Title: KPNB1, Karyopherin subunit beta 1, Gallus gallus

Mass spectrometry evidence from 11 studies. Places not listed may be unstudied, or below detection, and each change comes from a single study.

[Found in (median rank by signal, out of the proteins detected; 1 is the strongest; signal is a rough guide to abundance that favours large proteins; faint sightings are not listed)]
- DT40 cells	#84 of 5100 (2 studies, 66 to 100)
- chondrogenic micromass culture	#210 of 5900 (1 study)
- midbrain	#240 of 5800 (1 study)
- brain	#370 of 6300 (1 study)
- skeletal muscle	#150 of 1000 (1 study)
- embryonic fibroblasts	#290 of 2300 (1 study)
- liver	#430 of 3300 (2 studies, 330 to 540)
- bursa of Fabricius (Gallus gallus with Reticuloendotheliosis virus)	#700 of 5600 (1 study)
- breast muscle	#460 of 1300 (1 study)

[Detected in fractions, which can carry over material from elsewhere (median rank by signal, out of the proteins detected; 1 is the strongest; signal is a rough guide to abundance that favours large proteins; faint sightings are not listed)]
- DT40 cells, chromatin	#110 of 4200 (1 study)
- pectoralis major muscle, sarcoplasmic reticulum	#430 of 1700 (1 study)

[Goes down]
- chondrogenic micromass cultures from chicken embryonic limb bud chondroprogenitor cells; day 15 vs day 1 of chondrogenic culture: 1.8x (n=3)
- chondrogenic micromass cultures from chicken embryonic limb bud chondroprogenitor cells; day 6 vs day 1 of chondrogenic culture: 2.9x (n=3)